Title: Rattus norvegicus Protein max (Max)

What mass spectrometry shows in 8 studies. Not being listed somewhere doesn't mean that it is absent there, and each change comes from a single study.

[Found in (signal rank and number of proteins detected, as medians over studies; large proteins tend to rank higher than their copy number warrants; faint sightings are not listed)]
- heart primordium | no. 2700 of 7200 (1 study)
- spleen | no. 1700 of 2600 (1 study)
- glomerulus | no. 3100 of 6200 (1 study)
- spinal cord | no. 3400 of 7100 (1 study)
- R28 cells | no. 2800 of 4200 (1 study)
- primitive heart tube | no. 4200 of 7100 (1 study)
- bone marrow mesenchymal stromal cells | no. 5100 of 7300 (1 study)

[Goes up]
- 24 h after oleic acid vs before treatment — lung tissue of rats — 2x (n=3)

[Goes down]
- NHE6 knockout vs wild type — hippocampus of 8.5-month-old male rats — 1.3x (n=7)